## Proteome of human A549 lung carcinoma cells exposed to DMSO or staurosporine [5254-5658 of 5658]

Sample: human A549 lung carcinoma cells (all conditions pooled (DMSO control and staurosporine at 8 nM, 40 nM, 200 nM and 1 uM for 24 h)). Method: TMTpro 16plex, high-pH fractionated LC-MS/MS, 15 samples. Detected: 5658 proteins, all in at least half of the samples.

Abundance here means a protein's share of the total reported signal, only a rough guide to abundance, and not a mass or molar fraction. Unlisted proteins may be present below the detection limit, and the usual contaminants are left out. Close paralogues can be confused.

TOP3A, DNA topoisomerase 3-alpha [3.1 ppm]
CSPP1, Centrosome and spindle pole-associated protein 1 [3.1 ppm]
CEP20, Centrosomal protein 20 [3.1 ppm]
INTS14, Integrator complex subunit 14 [3.1 ppm]
PRR5, Proline-rich protein 5 [3 ppm]
HOMER3, Homer protein homolog 3 [3 ppm]
ARFIP2, Arfaptin-2 [3 ppm]
TNIP1, TNFAIP3-interacting protein 1 [3 ppm]
RSPRY1, RING finger and SPRY domain-containing protein 1 [3 ppm]
FAM76B, Protein FAM76B [3 ppm]
CHST14, Carbohydrate sulfotransferase 14 [3 ppm]
CUL7, Cullin-7 [3 ppm]
IFT70A/IFT70B, Intraflagellar transport protein 70A [3 ppm]
ZNF444, Zinc finger protein 444 [3 ppm]
PAXIP1, PAX-interacting protein 1 [3 ppm]
ATP6AP2, Renin receptor [3 ppm]
GPR180, Integral membrane protein GPR180 [3 ppm]
TBC1D7, TBC1 domain family member 7 [3 ppm]
MRPS33, Small ribosomal subunit protein mS33 [3 ppm]
MARCHF7, E3 ubiquitin-protein ligase MARCHF7 [3 ppm]
APAF1, Apoptotic protease-activating factor 1 [3 ppm]
COPRS, Coordinator of PRMT5 and differentiation stimulator [3 ppm]
ZBTB1, Zinc finger and BTB domain-containing protein 1 [3 ppm]
SPRY4, Protein sprouty homolog 4 [2.9 ppm]
MAP2K6, Dual specificity mitogen-activated protein kinase kinase 6 [2.9 ppm]
MEGF9, Multiple epidermal growth factor-like domains protein 9 [2.9 ppm]
SHBG, Sex hormone-binding globulin [2.9 ppm]
RNF2, E3 ubiquitin-protein ligase RING2 [2.9 ppm]
PI4KB, Phosphatidylinositol 4-kinase beta [2.9 ppm]
LPIN3, Phosphatidate phosphatase LPIN3 [2.9 ppm]
CDCP1, CUB domain-containing protein 1 [2.9 ppm]
GATC, Glutamyl-tRNA(Gln) amidotransferase subunit C, mitochondrial [2.9 ppm]
WASHC2C, WASH complex subunit 2C [2.9 ppm]
NRDE2, Nuclear exosome regulator NRDE2 [2.9 ppm]
PLEKHG2, Pleckstrin homology domain-containing family G member 2 [2.9 ppm]
PHYH, Phytanoyl-CoA dioxygenase, peroxisomal [2.9 ppm]
ELF1, ETS-related transcription factor Elf-1 [2.9 ppm]
CEP89, Centrosomal protein of 89 kDa [2.9 ppm]
RBMX2, RNA-binding motif protein, X-linked 2 [2.9 ppm]
FKBP14, Peptidyl-prolyl cis-trans isomerase FKBP14 [2.9 ppm]
MRPS10, Small ribosomal subunit protein uS10m [2.9 ppm]
PARS2, Probable proline--tRNA ligase, mitochondrial [2.9 ppm]
HMGXB4, HMG domain-containing protein 4 [2.9 ppm]
RELB, Transcription factor RelB [2.8 ppm]
AP1AR, AP-1 complex-associated regulatory protein [2.8 ppm]
CPSF4, Cleavage and polyadenylation specificity factor subunit 4 [2.8 ppm]
LIN54, Protein lin-54 homolog [2.8 ppm]
GPSM1, G-protein-signaling modulator 1 [2.8 ppm]
LRCH4, Leucine-rich repeat and calponin homology domain-containing protein 4 [2.8 ppm]
XYLB, Xylulose kinase [2.8 ppm]
AMFR, E3 ubiquitin-protein ligase AMFR [2.8 ppm]
ERICH1, Glutamate-rich protein 1 [2.8 ppm]
PTPN13, Tyrosine-protein phosphatase non-receptor type 13 [2.8 ppm]
SGCD, Delta-sarcoglycan [2.8 ppm]
COL5A2, Collagen alpha-2(V) chain [2.8 ppm]
MSRB2, Methionine-R-sulfoxide reductase B2, mitochondrial [2.8 ppm]
PGS1, CDP-diacylglycerol--glycerol-3-phosphate 3-phosphatidyltransferase, mitochondrial [2.8 ppm]
SMAD5/SMAD1/SMAD9, Mothers against decapentaplegic homolog 5 [2.7 ppm]
FBXL17, F-box/LRR-repeat protein 17 [2.7 ppm]
TNS4, Tensin-4 [2.7 ppm]
MED13, Mediator of RNA polymerase II transcription subunit 13 [2.7 ppm]
CADM4, Cell adhesion molecule 4 [2.7 ppm]
TADA3, Transcriptional adapter 3 [2.7 ppm]
MAGI1, Membrane-associated guanylate kinase, WW and PDZ domain-containing protein 1 [2.7 ppm]
MIDEAS, Mitotic deacetylase-associated SANT domain protein [2.7 ppm]
PTRH1, Peptidyl-tRNA hydrolase [2.7 ppm]
IFT57, Intraflagellar transport protein 57 homolog [2.7 ppm]
RFX1, MHC class II regulatory factor RFX1 [2.7 ppm]
PASK, PAS domain-containing serine/threonine-protein kinase [2.7 ppm]
HPS5, BLOC-2 complex member HPS5 [2.7 ppm]
RGPD5/RGPD8, RANBP2-like and GRIP domain-containing protein 5/6 [2.7 ppm]
NUDT18, 8-oxo-dGDP phosphatase NUDT18 [2.7 ppm]
DMWD, Dystrophia myotonica WD repeat-containing protein [2.7 ppm]
TNRC6B, Trinucleotide repeat-containing gene 6B protein [2.7 ppm]
ANKRD50, Ankyrin repeat domain-containing protein 50 [2.6 ppm]
MED27, Mediator of RNA polymerase II transcription subunit 27 [2.6 ppm]
AGAP3, Arf-GAP with GTPase, ANK repeat and PH domain-containing protein 3 [2.6 ppm]
ATP7A, Copper-transporting ATPase 1 [2.6 ppm]
DOCK4, Dedicator of cytokinesis protein 4 [2.6 ppm]
TRIM11, E3 ubiquitin-protein ligase TRIM11 [2.6 ppm]
GNB4, Guanine nucleotide-binding protein subunit beta-4 [2.6 ppm]
RUFY2, RUN and FYVE domain-containing protein 2 [2.6 ppm]
TMEM192, Transmembrane protein 192 [2.6 ppm]
BTN2A1, Butyrophilin subfamily 2 member A1 [2.6 ppm]
AMDHD1, Probable imidazolonepropionase [2.6 ppm]
UBP1, Upstream-binding protein 1 [2.6 ppm]
SLC26A2, Sulfate transporter [2.6 ppm]
CD276, CD276 antigen [2.6 ppm]
MAST2, Microtubule-associated serine/threonine-protein kinase 2 [2.6 ppm]
WDR47, WD repeat-containing protein 47 [2.6 ppm]
SCAF8, SR-related and CTD-associated factor 8 [2.6 ppm]
FAM168A, Protein FAM168A [2.5 ppm]
CLTCL1, Clathrin heavy chain 2 [2.5 ppm]
CDH13, Cadherin-13 [2.5 ppm]
C1orf198, Uncharacterized protein C1orf198 [2.5 ppm]
ATG2A, Autophagy-related protein 2 homolog A [2.5 ppm]
RCHY1, RING finger and CHY zinc finger domain-containing protein 1 [2.5 ppm]
EFR3A, Protein EFR3 homolog A [2.5 ppm]
PPCDC, Phosphopantothenoylcysteine decarboxylase [2.5 ppm]
POLG, DNA polymerase subunit gamma-1 [2.5 ppm]
TSEN15, tRNA-splicing endonuclease subunit Sen15 [2.5 ppm]
IGSF8, Immunoglobulin superfamily member 8 [2.5 ppm]
NCK2, Cytoplasmic protein NCK2 [2.5 ppm]
METTL15/METTL15P1, 12S rRNA N(4)-cytidine methyltransferase METTL15 [2.5 ppm]
GFRA1, GDNF family receptor alpha-1 [2.5 ppm]
JADE3, Protein Jade-3 [2.5 ppm]
MFSD5, Molybdate-anion transporter [2.5 ppm]
TPD52L1, Tumor protein D53 [2.5 ppm]
DYNC2LI1, Cytoplasmic dynein 2 light intermediate chain 1 [2.5 ppm]
PSMG4, Proteasome assembly chaperone 4 [2.5 ppm]
PPP1R11, E3 ubiquitin-protein ligase PPP1R11 [2.4 ppm]
MYL9, Myosin regulatory light polypeptide 9 [2.4 ppm]
REPIN1, DNA-binding protein REPIN1 [2.4 ppm]
DAB2, Disabled homolog 2 [2.4 ppm]
ARL6IP6, ADP-ribosylation factor-like protein 6-interacting protein 6 [2.4 ppm]
ARHGEF17, Rho guanine nucleotide exchange factor 17 [2.4 ppm]
PKMYT1, Membrane-associated tyrosine- and threonine-specific cdc2-inhibitory kinase [2.4 ppm]
FBXO17, F-box only protein 17 [2.4 ppm]
FIGNL1, Fidgetin-like protein 1 [2.4 ppm]
PMF1, Polyamine-modulated factor 1 [2.4 ppm]
EDRF1, Erythroid differentiation-related factor 1 [2.4 ppm]
CCM2, Cerebral cavernous malformations 2 protein [2.4 ppm]
ERCC6, Chimeric ERCC6-PGBD3 protein [2.4 ppm]
TMEM245, Transmembrane protein 245 [2.4 ppm]
TBC1D22A, TBC1 domain family member 22A [2.4 ppm]
KCTD21, BTB/POZ domain-containing protein KCTD21 [2.3 ppm]
HEBP2, Heme-binding protein 2 [2.3 ppm]
PDCL, Phosducin-like protein [2.3 ppm]
PAFAH2, Platelet-activating factor acetylhydrolase 2, cytoplasmic [2.3 ppm]
ELOVL5, Very long chain fatty acid elongase 5 [2.3 ppm]
MTMR14, Phosphatidylinositol-3,5-bisphosphate 3-phosphatase MTMR14 [2.3 ppm]
DOP1B, Protein DOP1B [2.3 ppm]
CDC34, Ubiquitin-conjugating enzyme E2 R1 [2.3 ppm]
ITFG2, KICSTOR complex protein ITFG2 [2.3 ppm]
GINS2, DNA replication complex GINS protein PSF2 [2.3 ppm]
N4BP1, NEDD4-binding protein 1 [2.3 ppm]
ZNRF2, E3 ubiquitin-protein ligase ZNRF2 [2.3 ppm]
KCT2, Keratinocyte-associated transmembrane protein 2 [2.3 ppm]
POGK, Pogo transposable element with KRAB domain [2.3 ppm]
ABHD4, (Lyso)-N-acylphosphatidylethanolamine lipase [2.3 ppm]
CNPY4, Protein canopy homolog 4 [2.3 ppm]
RIOK3, Serine/threonine-protein kinase RIO3 [2.3 ppm]
GKAP1, G kinase-anchoring protein 1 [2.2 ppm]
NLRX1, NLR family member X1 [2.2 ppm]
ASRGL1, Isoaspartyl peptidase/L-asparaginase [2.2 ppm]
DCAF6, DDB1- and CUL4-associated factor 6 [2.2 ppm]
THSD7A, Thrombospondin type-1 domain-containing protein 7A [2.2 ppm]
SLC35F2, Solute carrier family 35 member F2 [2.2 ppm]
PHF8, Histone lysine demethylase PHF8 [2.2 ppm]
ARHGAP39, Rho GTPase-activating protein 39 [2.2 ppm]
KCTD18, BTB/POZ domain-containing protein KCTD18 [2.2 ppm]
CGN, Cingulin [2.2 ppm]
DNAJC14, DnaJ homolog subfamily C member 14 [2.2 ppm]
HMG20B, SWI/SNF-related matrix-associated actin-dependent regulator of chromatin subfamily E member 1-related [2.2 ppm]
LHPP, Phospholysine phosphohistidine inorganic pyrophosphate phosphatase [2.2 ppm]
FAAP100, Fanconi anemia core complex-associated protein 100 [2.2 ppm]
LPIN1, Phosphatidate phosphatase LPIN1 [2.2 ppm]
INO80, Chromatin-remodeling ATPase INO80 [2.1 ppm]
POLR3F, DNA-directed RNA polymerase III subunit RPC6 [2.1 ppm]
VPS37A, Vacuolar protein sorting-associated protein 37A [2.1 ppm]
BLTP3B, Bridge-like lipid transfer protein family member 3B [2.1 ppm]
ZHX3, Zinc fingers and homeoboxes protein 3 [2.1 ppm]
TRUB2, Pseudouridylate synthase TRUB2, mitochondrial [2.1 ppm]
CLSPN, Claspin [2.1 ppm]
IFT25, Intraflagellar transport protein 25 homolog [2.1 ppm]
ACTR6, Actin-related protein 6 [2.1 ppm]
SFXN4, Sideroflexin-4 [2.1 ppm]
SNX13, Sorting nexin-13 [2.1 ppm]
ACADS, Short-chain specific acyl-CoA dehydrogenase, mitochondrial [2.1 ppm]
B4GALT1, Beta-1,4-galactosyltransferase 1 [2.1 ppm]
MTERF4, Transcription termination factor 4, mitochondrial [2.1 ppm]
DDR1, Epithelial discoidin domain-containing receptor 1 [2.1 ppm]
STEEP1, STING ER exit protein [2.1 ppm]
PLEKHA1, Pleckstrin homology domain-containing family A member 1 [2.1 ppm]
GLMN, Glomulin [2.1 ppm]
DSCC1, Sister chromatid cohesion protein DCC1 [2 ppm]
SCFD2, Sec1 family domain-containing protein 2 [2 ppm]
ATAD2B, ATPase family AAA domain-containing protein 2B [2 ppm]
PLXND1, Plexin-D1 [2 ppm]
FBXO3, F-box only protein 3 [2 ppm]
PCED1B, PC-esterase domain-containing protein 1B [2 ppm]
LRRC57, Leucine-rich repeat-containing protein 57 [2 ppm]
TMEM201, Transmembrane protein 201 [2 ppm]
TMEM132A, Transmembrane protein 132A [2 ppm]
GRK6, G protein-coupled receptor kinase 6 [2 ppm]
MMADHC, Cobalamin trafficking protein CblD [2 ppm]
ATG2B, Autophagy-related protein 2 homolog B [2 ppm]
ABL1, Tyrosine-protein kinase ABL1 [2 ppm]
ORAI1, Calcium release-activated calcium channel protein 1 [2 ppm]
ABCD4, Lysosomal cobalamin transporter ABCD4 [2 ppm]
KANSL3, KAT8 regulatory NSL complex subunit 3 [2 ppm]
MND1, Meiotic nuclear division protein 1 homolog [2 ppm]
ARK2N, Protein ARK2N [2 ppm]
TMCC1, Transmembrane and coiled-coil domains protein 1 [2 ppm]
RNF114, E3 ubiquitin-protein ligase RNF114 [1.9 ppm]
ZCCHC9, Zinc finger CCHC domain-containing protein 9 [1.9 ppm]
STX3, Syntaxin-3 [1.9 ppm]
GTF3C6, General transcription factor 3C polypeptide 6 [1.9 ppm]
PLD1, Phospholipase D1 [1.9 ppm]
CNOT6/CNOT6L, CCR4-NOT transcription complex subunit 6 [1.9 ppm]
OBSL1, Obscurin-like protein 1 [1.9 ppm]
TRIM59, Tripartite motif-containing protein 59 [1.9 ppm]
GGNBP2, Gametogenetin-binding protein 2 [1.9 ppm]
PTPRA, Receptor-type tyrosine-protein phosphatase alpha [1.9 ppm]
ARB2A, Cotranscriptional regulator ARB2A [1.9 ppm]
TAF1C, TATA box-binding protein-associated factor RNA polymerase I subunit C [1.9 ppm]
LIG4, DNA ligase 4 [1.9 ppm]
ATPAF2, ATP synthase mitochondrial F1 complex assembly factor 2 [1.9 ppm]
IRS1, Insulin receptor substrate 1 [1.9 ppm]
EPS8, Epidermal growth factor receptor kinase substrate 8 [1.9 ppm]
DHX34, Probable ATP-dependent RNA helicase DHX34 [1.8 ppm]
ARRB1, Beta-arrestin-1 [1.8 ppm]
PCDH9, Protocadherin-9 [1.8 ppm]
MICAL1, [F-actin]-monooxygenase MICAL1 [1.8 ppm]
NDC1, Nucleoporin NDC1 [1.8 ppm]
MIOS, GATOR2 complex protein MIOS [1.8 ppm]
ACVR1, Activin receptor type-1 [1.8 ppm]
FUCA2, Plasma alpha-L-fucosidase [1.8 ppm]
EIF1B, Eukaryotic translation initiation factor 1b [1.8 ppm]
CAMK1, Calcium/calmodulin-dependent protein kinase type 1 [1.8 ppm]
ZSWIM9, Uncharacterized protein ZSWIM9 [1.8 ppm]
RGS20, Regulator of G-protein signaling 20 [1.8 ppm]
SMARCAL1, SWI/SNF-related matrix-associated actin-dependent regulator of chromatin subfamily A-like protein 1 [1.8 ppm]
RAPGEF2, Rap guanine nucleotide exchange factor 2 [1.8 ppm]
VCPKMT, Protein N-lysine methyltransferase METTL21D [1.8 ppm]
IQGAP2, Ras GTPase-activating-like protein IQGAP2 [1.8 ppm]
BLTP2, Bridge-like lipid transfer protein family member 2 [1.8 ppm]
PTPRM, Receptor-type tyrosine-protein phosphatase mu [1.8 ppm]
MID1IP1, Mid1-interacting protein 1 [1.8 ppm]
SCRN3, Secernin-3 [1.8 ppm]
CEP170B, Centrosomal protein of 170 kDa protein B [1.8 ppm]
FGFR1, Fibroblast growth factor receptor 1 [1.7 ppm]
ING2, Inhibitor of growth protein 2 [1.7 ppm]
CEP135, Centrosomal protein of 135 kDa [1.7 ppm]
TRABD, TraB domain-containing protein [1.7 ppm]
HNF4G/HNF4A, Hepatocyte nuclear factor 4-gamma [1.7 ppm]
BUB1B, Mitotic checkpoint serine/threonine-protein kinase BUB1 beta [1.7 ppm]
LAGE3, EKC/KEOPS complex subunit LAGE3 [1.7 ppm]
MIS18BP1, Mis18-binding protein 1 [1.7 ppm]
SOCS6, Suppressor of cytokine signaling 6 [1.7 ppm]
MAPKAP1, Target of rapamycin complex 2 subunit MAPKAP1 [1.7 ppm]
LTBP4, Latent-transforming growth factor beta-binding protein 4 [1.7 ppm]
CIZ1, Cip1-interacting zinc finger protein [1.7 ppm]
STAT2, Signal transducer and activator of transcription 2 [1.6 ppm]
KIF20B, Kinesin-like protein KIF20B [1.6 ppm]
MED20, Mediator of RNA polymerase II transcription subunit 20 [1.6 ppm]
ELMOD2, ELMO domain-containing protein 2 [1.6 ppm]
COMMD6, COMM domain-containing protein 6 [1.6 ppm]
MUL1, Mitochondrial ubiquitin ligase activator of NFKB 1 [1.6 ppm]
CDH17, Cadherin-17 [1.6 ppm]
MORC2, ATPase MORC2 [1.6 ppm]
SNX33, Sorting nexin-33 [1.6 ppm]
ZNF618, Zinc finger protein 618 [1.6 ppm]
HAUS2, HAUS augmin-like complex subunit 2 [1.6 ppm]
DCAF8, DDB1- and CUL4-associated factor 8 [1.6 ppm]
DHX33, ATP-dependent RNA helicase DHX33 [1.6 ppm]
RHOT1, Mitochondrial Rho GTPase 1 [1.6 ppm]
PSEN2, Presenilin-2 [1.6 ppm]
CENPE, Centromere-associated protein E [1.6 ppm]
NSUN6, tRNA (cytosine(72)-C(5))-methyltransferase NSUN6 [1.6 ppm]
GTPBP3, 5-taurinomethyluridine-[tRNA] synthase subunit GTPB3, mitochondrial [1.5 ppm]
CCDC102A, Coiled-coil domain-containing protein 102A [1.5 ppm]
VMA12, Vacuolar ATPase assembly protein VMA12 [1.5 ppm]
CNOT11, CCR4-NOT transcription complex subunit 11 [1.5 ppm]
LRP5, Low-density lipoprotein receptor-related protein 5 [1.5 ppm]
PPP1R37, Protein phosphatase 1 regulatory subunit 37 [1.5 ppm]
SELENOO, Protein adenylyltransferase SelO, mitochondrial [1.5 ppm]
L3MBTL2, Lethal(3)malignant brain tumor-like protein 2 [1.5 ppm]
PDP1, [Pyruvate dehydrogenase [acetyl-transferring]]-phosphatase 1, mitochondrial [1.5 ppm]
TTF1, Transcription termination factor 1 [1.5 ppm]
MAF1, Repressor of RNA polymerase III transcription MAF1 homolog [1.5 ppm]
NHSL1, NHS-like protein 1 [1.5 ppm]
ZBED1, E3 SUMO-protein ligase ZBED1 [1.5 ppm]
FAM120C, Constitutive coactivator of PPAR-gamma-like protein 2 [1.5 ppm]
PDGFD, Platelet-derived growth factor D [1.5 ppm]
CCDC106, Coiled-coil domain-containing protein 106 [1.5 ppm]
EPM2AIP1, EPM2A-interacting protein 1 [1.4 ppm]
ANKIB1, Ankyrin repeat and IBR domain-containing protein 1 [1.4 ppm]
COL7A1, Collagen alpha-1(VII) chain [1.4 ppm]
GPR108, Protein GPR108 [1.4 ppm]
TANC1, Protein TANC1 [1.4 ppm]
PDE8A, High affinity cAMP-specific and IBMX-insensitive 3',5'-cyclic phosphodiesterase 8A [1.4 ppm]
PHLDB1, Pleckstrin homology-like domain family B member 1 [1.4 ppm]
DPYSL4, Dihydropyrimidinase-related protein 4 [1.4 ppm]
UPK1B, Uroplakin-1b [1.4 ppm]
BCL3, B-cell lymphoma 3 protein [1.4 ppm]
MGRN1, E3 ubiquitin-protein ligase MGRN1 [1.4 ppm]
DESI2, Deubiquitinase DESI2 [1.4 ppm]
CEP85, Centrosomal protein of 85 kDa [1.3 ppm]
POLR2I, DNA-directed RNA polymerase II subunit RPB9 [1.3 ppm]
SPINDOC, Spindlin interactor and repressor of chromatin-binding protein [1.3 ppm]
MAGI3, Membrane-associated guanylate kinase, WW and PDZ domain-containing protein 3 [1.3 ppm]
PREX1, Phosphatidylinositol 3,4,5-trisphosphate-dependent Rac exchanger 1 protein [1.3 ppm]
VPS26C, Vacuolar protein sorting-associated protein 26C [1.3 ppm]
UBR3, E3 ubiquitin-protein ligase UBR3 [1.3 ppm]
GCNT3, Beta-1,3-galactosyl-O-glycosyl-glycoprotein beta-1,6-N-acetylglucosaminyltransferase 3 [1.3 ppm]
BICD1, Protein bicaudal D homolog 1 [1.3 ppm]
ALKBH2, DNA oxidative demethylase ALKBH2 [1.3 ppm]
TRAF7, E3 ubiquitin-protein ligase TRAF7 [1.3 ppm]
SMYD4, Protein-lysine N-methyltransferase SMYD4 [1.3 ppm]
TUBGCP5, Gamma-tubulin complex component 5 [1.3 ppm]
RAB31, Ras-related protein Rab-31 [1.3 ppm]
FANCA, Fanconi anemia group A protein [1.2 ppm]
CYTH2/CYTH3, Cytohesin-2 [1.2 ppm]
KANSL2, KAT8 regulatory NSL complex subunit 2 [1.2 ppm]
TCHP, Trichoplein keratin filament-binding protein [1.2 ppm]
ZNF532, Zinc finger protein 532 [1.2 ppm]
ICE1, Little elongation complex subunit 1 [1.2 ppm]
ENGASE, Cytosolic endo-beta-N-acetylglucosaminidase [1.2 ppm]
C6orf89, Bombesin receptor-activated protein C6orf89 [1.2 ppm]
ATXN7, Ataxin-7 [1.2 ppm]
TGFBRAP1, Transforming growth factor-beta receptor-associated protein 1 [1.2 ppm]
SDF2, Stromal cell-derived factor 2 [1.2 ppm]
PTPRS, Receptor-type tyrosine-protein phosphatase S [1.2 ppm]
SHROOM1, Protein Shroom1 [1.2 ppm]
RMI1, RecQ-mediated genome instability protein 1 [1.1 ppm]
AGPAT2, 1-acyl-sn-glycerol-3-phosphate acyltransferase beta [1.1 ppm]
PAPPA, Pappalysin-1 [1.1 ppm]
OSBPL10, Oxysterol-binding protein-related protein 10 [1.1 ppm]
AEBP2, Zinc finger protein AEBP2 [1.1 ppm]
DCLK2, Serine/threonine-protein kinase DCLK2 [1.1 ppm]
UBXN8, UBX domain-containing protein 8 [1.1 ppm]
NHS, Actin remodeling regulator NHS [1.1 ppm]
EYA3, Protein phosphatase EYA3 [1.1 ppm]
RNF31, E3 ubiquitin-protein ligase RNF31 [1.1 ppm]
ZNF646, Zinc finger protein 646 [1.1 ppm]
RECQL5, ATP-dependent DNA helicase Q5 [1.1 ppm]
FLRT3, Leucine-rich repeat transmembrane protein FLRT3 [1.1 ppm]
LPCAT4, Lysophospholipid acyltransferase LPCAT4 [1.1 ppm]
DMXL1, DmX-like protein 1 [1 ppm]
ADGRG1, Adhesion G-protein coupled receptor G1 [1 ppm]
ATP2B4, Plasma membrane calcium-transporting ATPase 4 [1 ppm]
FARP1, FERM, ARHGEF and pleckstrin domain-containing protein 1 [0.98 ppm]
PIAS1/PIAS2, E3 SUMO-protein ligase PIAS1 [0.98 ppm]
EDEM3, ER degradation-enhancing alpha-mannosidase-like protein 3 [0.97 ppm]
KCTD10, BTB/POZ domain-containing adapter for CUL3-mediated RhoA degradation protein 3 [0.97 ppm]
HELZ2, 3'-5' exoribonuclease HELZ2 [0.96 ppm]
PHF21A, PHD finger protein 21A [0.95 ppm]
ARV1, Protein ARV1 [0.94 ppm]
TWSG1, Twisted gastrulation protein homolog 1 [0.93 ppm]
RABL2B/RABL2A, Rab-like protein 2B [0.92 ppm]
LYRM4, LYR motif-containing protein 4 [0.92 ppm]
ATP1A3, Sodium/potassium-transporting ATPase subunit alpha-3 [0.9 ppm]
CEP128, Centrosomal protein of 128 kDa [0.9 ppm]
SIRT2, NAD-dependent protein deacetylase sirtuin-2 [0.89 ppm]
SENP1, Sentrin-specific protease 1 [0.88 ppm]
RREB1, Ras-responsive element-binding protein 1 [0.88 ppm]
MIS18A, Protein Mis18-alpha [0.87 ppm]
CNNM2, Metal transporter CNNM2 [0.86 ppm]
PAK1, Serine/threonine-protein kinase PAK 1 [0.86 ppm]
CBX4, E3 SUMO-protein ligase CBX4 [0.86 ppm]
ANKS1A, Ankyrin repeat and SAM domain-containing protein 1A [0.84 ppm]
ZC3H3, Zinc finger CCCH domain-containing protein 3 [0.84 ppm]
EAPP, E2F-associated phosphoprotein [0.82 ppm]
PIGX, GPI alpha-1,4-mannosyltransferase I, stabilizing subunit [0.82 ppm]
FBH1, F-box DNA helicase 1 [0.81 ppm]
CETN2/CETN1, Centrin-2 [0.81 ppm]
BAK1, Bcl-2 homologous antagonist/killer [0.79 ppm]
ZCRB1, Zinc finger CCHC-type and RNA-binding motif-containing protein 1 [0.79 ppm]
MTRES1, Mitochondrial transcription rescue factor 1 [0.75 ppm]
TEDC1, Tubulin epsilon and delta complex protein 1 [0.74 ppm]
DNAJB2, DnaJ homolog subfamily B member 2 [0.74 ppm]
OXR1, Oxidation resistance protein 1 [0.73 ppm]
MED7, Mediator of RNA polymerase II transcription subunit 7 [0.71 ppm]
BANP, Protein BANP [0.69 ppm]
CPEB4, Cytoplasmic polyadenylation element-binding protein 4 [0.69 ppm]
MTCL2, Microtubule cross-linking factor 2 [0.68 ppm]
RCOR1, REST corepressor 1 [0.67 ppm]
HOOK2, Protein Hook homolog 2 [0.66 ppm]
NAV3, Neuron navigator 3 [0.65 ppm]
GNA12, Guanine nucleotide-binding protein subunit alpha-12 [0.64 ppm]
ATAD5, ATPase family AAA domain-containing protein 5 [0.62 ppm]
KIF1A, Kinesin-like protein KIF1A [0.62 ppm]
UBL7, Ubiquitin-like protein 7 [0.61 ppm]
PJA2, E3 ubiquitin-protein ligase Praja-2 [0.61 ppm]
CPNE7, Copine-7 [0.6 ppm]
RC3H1, Roquin-1 [0.57 ppm]
HEXIM2, Protein HEXIM2 [0.56 ppm]
MGARP, Protein MGARP [0.56 ppm]
ZBTB10, Zinc finger and BTB domain-containing protein 10 [0.56 ppm]
SLC5A6, Sodium-dependent multivitamin transporter [0.56 ppm]
HSPA12B, Heat shock 70 kDa protein 12B [0.54 ppm]
SMOX, Spermine oxidase [0.52 ppm]
STAG1, Cohesin subunit SA-1 [0.47 ppm]
BMP1, Bone morphogenetic protein 1 [0.47 ppm]
IFT122, Intraflagellar transport protein 122 homolog [0.45 ppm]
GTPBP1, GTP-binding protein 1 [0.45 ppm]
CEP350, Centrosome-associated protein 350 [0.44 ppm]
KPTN, KICSTOR complex protein kaptin [0.43 ppm]
E2F4, Transcription factor E2F4 [0.42 ppm]
RAD54L2, Helicase ARIP4 [0.41 ppm]
FBXL15, F-box/LRR-repeat protein 15 [0.39 ppm]
TTC21B, Tetratricopeptide repeat protein 21B [0.37 ppm]
MAN2A2, Alpha-mannosidase 2x [0.32 ppm]
DNLZ, DNL-type zinc finger protein [0.3 ppm]
KIF18B, Kinesin-like protein KIF18B [0.3 ppm]
KLHL7, Kelch-like protein 7 [0.27 ppm]
IFRD1, Interferon-related developmental regulator 1 [0.25 ppm]
ZFHX3, Zinc finger homeobox protein 3 [0.21 ppm]
PLEKHG3, Pleckstrin homology domain-containing family G member 3 [0.18 ppm]
RNF167, E3 ubiquitin-protein ligase RNF167 [0.17 ppm]
ATG13, Autophagy-related protein 13 [0.14 ppm]
NTAQ1, Protein N-terminal glutamine amidohydrolase [0.099 ppm]
B3GLCT, Beta-1,3-glucosyltransferase [0.079 ppm]
DENND5B, DENN domain-containing protein 5B [0.065 ppm]